# Cavia porcellus EF-hand domain-containing protein (SELENON)

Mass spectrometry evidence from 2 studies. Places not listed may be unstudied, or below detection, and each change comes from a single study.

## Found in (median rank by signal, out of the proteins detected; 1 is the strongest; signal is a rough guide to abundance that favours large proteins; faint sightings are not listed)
  sclera | no. 2400 of 6100 (1 study)
  choroid | no. 4100 of 6700 (1 study)
  retina | no. 4100 of 6600 (1 study)

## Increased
  aortic constriction plus isoproterenol heart failure vs sham control [left ventricle free wall of guinea pig hearts]: 1.4x (n=4)